Title: Med26 (Mediator of RNA polymerase II transcription subunit 26), Rattus norvegicus

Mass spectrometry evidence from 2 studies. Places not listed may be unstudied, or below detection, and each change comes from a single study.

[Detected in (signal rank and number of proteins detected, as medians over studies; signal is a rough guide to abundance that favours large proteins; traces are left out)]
INS-1E cells [rank 5100 of 10000 (1 study)]
heart primordium [rank 5000 of 7200 (1 study)]

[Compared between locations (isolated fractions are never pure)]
membrane fraction vs total lysate — Rattus norvegicus INS-1E cells — 1.5x higher (n=3)
nucleus vs total lysate — Rattus norvegicus INS-1E cells — 1.8x higher (n=3)